Title: Aspartylleucine

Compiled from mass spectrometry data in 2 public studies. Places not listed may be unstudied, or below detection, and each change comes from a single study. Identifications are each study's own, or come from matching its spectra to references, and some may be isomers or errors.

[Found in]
* blood plasma (Homo sapiens)  1 study
* blood serum (Homo sapiens)  1 study
* liver (Homo sapiens)  1 study